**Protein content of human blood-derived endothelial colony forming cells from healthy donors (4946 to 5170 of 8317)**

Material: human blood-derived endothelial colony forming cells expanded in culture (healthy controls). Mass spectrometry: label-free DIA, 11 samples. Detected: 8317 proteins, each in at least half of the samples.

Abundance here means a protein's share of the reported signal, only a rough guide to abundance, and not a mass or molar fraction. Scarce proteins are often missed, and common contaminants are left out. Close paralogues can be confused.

* NEDD1 – Protein NEDD1 | 15 ppm
* DDX20 – Probable ATP-dependent RNA helicase DDX20 | 15 ppm
* OXR1 – Oxidation resistance protein 1 | 15 ppm
* MED1 – Mediator of RNA polymerase II transcription subunit 1 | 15 ppm
* CHCHD6 – MICOS complex subunit MIC25 | 15 ppm
* SLC38A2 – Sodium-coupled neutral amino acid symporter 2 | 15 ppm
* MDP1 – Magnesium-dependent phosphatase 1 | 15 ppm
* NPDC1 – Neural proliferation differentiation and control protein 1 | 15 ppm
* ZDHHC3 – Palmitoyltransferase ZDHHC3 | 15 ppm
* GCA – Grancalcin | 15 ppm
* RPTOR – Regulatory-associated protein of mTOR | 15 ppm
* ERI1 – 3'-5' exoribonuclease 1 | 15 ppm
* RGS10 – Regulator of G-protein signaling 10 | 15 ppm
* CCDC134 – Coiled-coil domain-containing protein 134 | 15 ppm
* FAM210B – Protein FAM210B, mitochondrial | 15 ppm
* PLXNB2 – Plexin-B2 | 15 ppm
* TACC2 – Transforming acidic coiled-coil-containing protein 2 | 15 ppm
* DHX57 – Putative ATP-dependent RNA helicase DHX57 | 15 ppm
* NT5C3B – 7-methylguanosine phosphate-specific 5'-nucleotidase | 15 ppm
* MED8 – Mediator of RNA polymerase II transcription subunit 8 | 15 ppm
* UCK2 – Uridine-cytidine kinase 2 | 15 ppm
* OSBPL5 – Oxysterol-binding protein-related protein 5 | 15 ppm
* DHX37 – Probable ATP-dependent RNA helicase DHX37 | 15 ppm
* BAIAP2 – BAR/IMD domain-containing adapter protein 2 | 15 ppm
* DDX10 – Probable ATP-dependent RNA helicase DDX10 | 15 ppm
* AFG2B – ATPase family gene 2 protein homolog B | 15 ppm
* PSMB10 – Proteasome subunit beta type-10 | 15 ppm
* TIMM21 – Mitochondrial import inner membrane translocase subunit Tim21 | 15 ppm
* KYAT1 – Kynurenine--oxoglutarate transaminase 1 | 15 ppm
* DYNLT3 – Dynein light chain Tctex-type 3 | 15 ppm
* SPOCK1 – Testican-1 | 15 ppm
* SMAD2 – Mothers against decapentaplegic homolog 2 | 15 ppm
* PLD2 – Phospholipase D2 | 15 ppm
* DHRSX – Polyprenol dehydrogenase | 15 ppm
* MTA3 – Metastasis-associated protein MTA3 | 15 ppm
* LPGAT1 – Acyl-CoA:lysophosphatidylglycerol acyltransferase 1 | 15 ppm
* MORF4L1 – Mortality factor 4-like protein 1 | 15 ppm
* POLR1B – DNA-directed RNA polymerase I subunit RPA2 | 15 ppm
* ARB2A – Cotranscriptional regulator ARB2A | 15 ppm
* POLG – DNA polymerase subunit gamma-1 | 15 ppm
* MT-ND4 – NADH-ubiquinone oxidoreductase chain 4 | 15 ppm
* DGLUCY – D-glutamate cyclase, mitochondrial | 15 ppm
* EGFL7 – Epidermal growth factor-like protein 7 | 15 ppm
* NDUFC1 – NADH dehydrogenase [ubiquinone] 1 subunit C1, mitochondrial | 15 ppm
* ALG6 – Dolichyl pyrophosphate Man9GlcNAc2 alpha-1,3-glucosyltransferase | 15 ppm
* GTF3C2 – General transcription factor 3C polypeptide 2 | 15 ppm
* IQSEC1 – IQ motif and SEC7 domain-containing protein 1 | 14 ppm
* MRPL33 – Large ribosomal subunit protein bL33m | 14 ppm
* SGPL1 – Sphingosine-1-phosphate lyase 1 | 14 ppm
* YIPF6 – Protein YIPF6 | 14 ppm
* IL4I1 – L-amino-acid oxidase | 14 ppm
* CIC – Protein capicua homolog | 14 ppm
* LIG4 – DNA ligase 4 | 14 ppm
* IFRD2 – Interferon-related developmental regulator 2 | 14 ppm
* TTC19 – Tetratricopeptide repeat protein 19, mitochondrial | 14 ppm
* PBRM1 – Protein polybromo-1 | 14 ppm
* RHBDD2 – Rhomboid domain-containing protein 2 | 14 ppm
* MAN1B1 – Endoplasmic reticulum mannosyl-oligosaccharide 1,2-alpha-mannosidase | 14 ppm
* DPF3 – Zinc finger protein DPF3 | 14 ppm
* ATG4A – Cysteine protease ATG4A | 14 ppm
* DCBLD2 – Discoidin, CUB and LCCL domain-containing protein 2 | 14 ppm
* ZNF638 – Zinc finger protein 638 | 14 ppm
* MEAF6 – Chromatin modification-related protein MEAF6 | 14 ppm
* SPIRE1 – Protein spire homolog 1 | 14 ppm
* MAP7D3 – MAP7 domain-containing protein 3 | 14 ppm
* NAA20 – N-alpha-acetyltransferase 20 | 14 ppm
* PIH1D1 – PIH1 domain-containing protein 1 | 14 ppm
* TMUB1 – Transmembrane and ubiquitin-like domain-containing protein 1 | 14 ppm
* TUT1 – Speckle targeted PIP5K1A-regulated poly(A) polymerase | 14 ppm
* BTN2A1 – Butyrophilin subfamily 2 member A1 | 14 ppm
* TANK – TRAF family member-associated NF-kappa-B activator | 14 ppm
* UQCC1 – Ubiquinol-cytochrome c reductase complex assembly factor 1 | 14 ppm
* NLE1 – Notchless protein homolog 1 | 14 ppm
* INIP – SOSS complex subunit C | 14 ppm
* USP12/USP46 – Ubiquitin carboxyl-terminal hydrolase 12 | 14 ppm
* RNF7 – RING-box protein 2 | 14 ppm
* KTI12 – Protein KTI12 homolog | 14 ppm
* POLR3F – DNA-directed RNA polymerase III subunit RPC6 | 14 ppm
* CCDC71 – Coiled-coil domain-containing protein 71 | 14 ppm
* TMA16 – Translation machinery-associated protein 16 | 14 ppm
* HIF1AN – Hypoxia-inducible factor 1-alpha inhibitor | 14 ppm
* POLB – DNA polymerase beta | 14 ppm
* CRACDL – CRACD-like protein | 14 ppm
* BPTF – Nucleosome-remodeling factor subunit BPTF | 14 ppm
* ALG9 – Alpha-1,2-mannosyltransferase ALG9 | 14 ppm
* VAV3 – Guanine nucleotide exchange factor VAV3 | 14 ppm
* PDE8A – High affinity cAMP-specific and IBMX-insensitive 3',5'-cyclic phosphodiesterase 8A | 14 ppm
* FAM210A – Protein FAM210A | 14 ppm
* RUFY3 – Protein RUFY3 | 14 ppm
* TMCO3 – Transmembrane and coiled-coil domain-containing protein 3 | 14 ppm
* TASP1 – Threonine aspartase 1 | 14 ppm
* ISCA1 – Iron-sulfur cluster assembly 1 homolog, mitochondrial | 14 ppm
* ERCC3 – General transcription and DNA repair factor IIH helicase/translocase subunit XPB | 14 ppm
* OSBPL2 – Oxysterol-binding protein-related protein 2 | 14 ppm
* SUGP2 – SURP and G-patch domain-containing protein 2 | 14 ppm
* SLC12A7 – Solute carrier family 12 member 7 | 14 ppm
* ADAMTSL1 – ADAMTS-like protein 1 | 14 ppm
* VPS50 – Syndetin | 14 ppm
* PSMG4 – Proteasome assembly chaperone 4 | 14 ppm
* CTSS – Cathepsin S | 14 ppm
* PIK3CA – Phosphatidylinositol 4,5-bisphosphate 3-kinase catalytic subunit alpha isoform | 14 ppm
* PPP2R2D – Serine/threonine-protein phosphatase 2A 55 kDa regulatory subunit B delta isoform | 14 ppm
* TRAFD1 – TRAF-type zinc finger domain-containing protein 1 | 14 ppm
* POLR3C – DNA-directed RNA polymerase III subunit RPC3 | 14 ppm
* TPMT – Thiopurine S-methyltransferase | 14 ppm
* TTI1 – TELO2-interacting protein 1 homolog | 14 ppm
* INTS14 – Integrator complex subunit 14 | 14 ppm
* WDR81 – WD repeat-containing protein 81 | 14 ppm
* NAA40 – N-alpha-acetyltransferase 40 | 14 ppm
* PGAP1 – GPI inositol-deacylase | 14 ppm
* CRYBG3 – Very large A-kinase anchor protein | 14 ppm
* LYRM2 – LYR motif-containing protein 2 | 14 ppm
* TTC21A – Tetratricopeptide repeat protein 21A | 14 ppm
* UBR1 – E3 ubiquitin-protein ligase UBR1 | 14 ppm
* CCNH – Cyclin-H | 14 ppm
* SYBU – Syntabulin | 14 ppm
* SCPEP1 – Retinoid-inducible serine carboxypeptidase | 14 ppm
* IRF2BP1 – Interferon regulatory factor 2-binding protein 1 | 14 ppm
* WDR91 – WD repeat-containing protein 91 | 14 ppm
* FAM168A – Protein FAM168A | 14 ppm
* HMGN2 – Non-histone chromosomal protein HMG-17 | 14 ppm
* SNCB – Beta-synuclein | 14 ppm
* ABT1 – Activator of basal transcription 1 | 14 ppm
* METTL14 – N(6)-adenosine-methyltransferase non-catalytic subunit METTL14 | 14 ppm
* PCDH12 – Protocadherin-12 | 14 ppm
* RWDD1 – RWD domain-containing protein 1 | 14 ppm
* PRKRIP1 – PRKR-interacting protein 1 | 14 ppm
* TAF9/TAF9B – Transcription initiation factor TFIID subunit 9 | 14 ppm
* KSR1 – Kinase suppressor of Ras 1 | 14 ppm
* TMPPE – Transmembrane protein with metallophosphoesterase domain | 14 ppm
* RSF1 – Remodeling and spacing factor 1 | 14 ppm
* TRAPPC13 – Trafficking protein particle complex subunit 13 | 14 ppm
* SURF1 – Surfeit locus protein 1 | 14 ppm
* REL – Proto-oncogene c-Rel | 14 ppm
* KIRREL1 – Kin of IRRE-like protein 1 | 14 ppm
* HECTD4 – Probable E3 ubiquitin-protein ligase HECTD4 | 14 ppm
* SH3TC1 – SH3 domain and tetratricopeptide repeat-containing protein 1 | 14 ppm
* SMARCAD1 – SWI/SNF-related matrix-associated actin-dependent regulator of chromatin subfamily A containing DEAD/H box 1 | 14 ppm
* BLTP2 – Bridge-like lipid transfer protein family member 2 | 14 ppm
* RABGAP1L – Rab GTPase-activating protein 1-like | 14 ppm
* CIZ1 – Cip1-interacting zinc finger protein | 14 ppm
* MTFP1 – Mitochondrial fission process protein 1 | 14 ppm
* MIF4GD – MIF4G domain-containing protein | 14 ppm
* THBD – Thrombomodulin | 14 ppm
* GDPGP1 – GDP-D-glucose phosphorylase 1 | 14 ppm
* SAG – S-arrestin | 14 ppm
* SEPHS2 – Selenide, water dikinase 2 | 14 ppm
* UBE2B – Ubiquitin-conjugating enzyme E2 B | 14 ppm
* MOCS3 – Adenylyltransferase and sulfurtransferase MOCS3 | 14 ppm
* NDUFAF7 – Protein arginine methyltransferase NDUFAF7, mitochondrial | 14 ppm
* PMS2 – Mismatch repair endonuclease PMS2 | 14 ppm
* GCAT – 2-amino-3-ketobutyrate coenzyme A ligase, mitochondrial | 14 ppm
* COMTD1 – Catechol O-methyltransferase domain-containing protein 1 | 14 ppm
* NFATC1 – Nuclear factor of activated T-cells, cytoplasmic 1 | 14 ppm
* VTI1A – Vesicle transport through interaction with t-SNAREs homolog 1A | 14 ppm
* ADAMTS18 – A disintegrin and metalloproteinase with thrombospondin motifs 18 | 14 ppm
* SLC2A3 – Solute carrier family 2, facilitated glucose transporter member 3 | 14 ppm
* SRA1 – Steroid receptor RNA activator 1 | 14 ppm
* SLC66A3 – Solute carrier family 66 member 3 | 14 ppm
* STRADA – STE20-related kinase adapter protein alpha | 14 ppm
* CLN3 – Battenin | 14 ppm
* RIOK2 – Serine/threonine-protein kinase RIO2 | 14 ppm
* ORMDL3 – ORM1-like protein 3 | 14 ppm
* CNOT6L – CCR4-NOT transcription complex subunit 6-like | 14 ppm
* BORCS6 – BLOC-1-related complex subunit 6 | 14 ppm
* COL3A1 – Collagen alpha-1(III) chain | 14 ppm
* RPAP1 – RNA polymerase II-associated protein 1 | 14 ppm
* RBM15B – Putative RNA-binding protein 15B | 14 ppm
* NAA30 – N-alpha-acetyltransferase 30 | 14 ppm
* TECPR2 – Tectonin beta-propeller repeat-containing protein 2 | 14 ppm
* TUT7 – Terminal uridylyltransferase 7 | 14 ppm
* GDE1 – Glycerophosphodiester phosphodiesterase 1 | 14 ppm
* STEAP3 – Metalloreductase STEAP3 | 14 ppm
* FAR1 – Fatty acyl-CoA reductase 1 | 14 ppm
* RFX1 – MHC class II regulatory factor RFX1 | 14 ppm
* LYST – Lysosomal-trafficking regulator | 14 ppm
* CREG1 – Protein CREG1 | 14 ppm
* DDX41 – Probable ATP-dependent RNA helicase DDX41 | 14 ppm
* DPP8 – Dipeptidyl peptidase 8 | 14 ppm
* MVK – Mevalonate kinase | 14 ppm
* BCL9L – B-cell CLL/lymphoma 9-like protein | 14 ppm
* WDR13 – WD repeat-containing protein 13 | 14 ppm
* PUM2 – Pumilio homolog 2 | 14 ppm
* SYS1 – Protein SYS1 homolog | 14 ppm
* TFB2M – Dimethyladenosine transferase 2, mitochondrial | 14 ppm
* C14orf119 – Uncharacterized protein C14orf119 | 14 ppm
* ECSIT – Evolutionarily conserved signaling intermediate in Toll pathway, mitochondrial | 14 ppm
* MED17 – Mediator of RNA polymerase II transcription subunit 17 | 14 ppm
* IGF1R – Insulin-like growth factor 1 receptor | 14 ppm
* LRRC1 – Leucine-rich repeat-containing protein 1 | 14 ppm
* PIP4P1 – Type 1 phosphatidylinositol 4,5-bisphosphate 4-phosphatase | 13 ppm
* CDYL – Chromodomain Y-like protein | 13 ppm
* AKR1C2/AKR1C1 – Aldo-keto reductase family 1 member C2 | 13 ppm
* TFB1M – Dimethyladenosine transferase 1, mitochondrial | 13 ppm
* GLA – Alpha-galactosidase A | 13 ppm
* TNS2 – Tensin-2 | 13 ppm
* CRIPT – Cysteine-rich PDZ-binding protein | 13 ppm
* MTMR1 – Phosphatidylinositol-3-phosphate phosphatase MTMR1 | 13 ppm
* CLIP2 – CAP-Gly domain-containing linker protein 2 | 13 ppm
* GGA2 – ADP-ribosylation factor-binding protein GGA2 | 13 ppm
* ANAPC5 – Anaphase-promoting complex subunit 5 | 13 ppm
* SPG7 – Mitochondrial inner membrane m-AAA protease component paraplegin | 13 ppm
* UBIAD1 – UbiA prenyltransferase domain-containing protein 1 | 13 ppm
* SPTY2D1 – Protein SPT2 homolog | 13 ppm
* DNAJC16 – DnaJ homolog subfamily C member 16 | 13 ppm
* MBD3 – Methyl-CpG-binding domain protein 3 | 13 ppm
* RPF1 – Ribosome production factor 1 | 13 ppm
* FAM234A – Protein FAM234A | 13 ppm
* SMARCA2 – SWI/SNF-related matrix-associated actin-dependent regulator of chromatin subfamily A member 2 | 13 ppm
* ERAL1 – GTPase Era, mitochondrial | 13 ppm
* COG3 – Conserved oligomeric Golgi complex subunit 3 | 13 ppm
* SLC25A19 – Mitochondrial thiamine pyrophosphate carrier | 13 ppm
* LMBR1 – Limb region 1 protein homolog | 13 ppm
* CEP170B – Centrosomal protein of 170 kDa protein B | 13 ppm
* NHSL1 – NHS-like protein 1 | 13 ppm
* SPHK1 – Sphingosine kinase 1 | 13 ppm
* TBCK – TBC domain-containing protein kinase-like protein | 13 ppm
* PEAK1 – Inactive tyrosine-protein kinase PEAK1 | 13 ppm
* KLHL5 – Kelch-like protein 5 | 13 ppm
* RCE1 – CAAX prenyl protease 2 | 13 ppm
* JAG1 – Protein jagged-1 | 13 ppm
* CBR4 – 3-oxoacyl-[acyl-carrier-protein] reductase | 13 ppm
* TBC1D10A – TBC1 domain family member 10A | 13 ppm
* SPIN1 – Spindlin-1 | 13 ppm
* DHCR24 – Delta(24)-sterol reductase | 13 ppm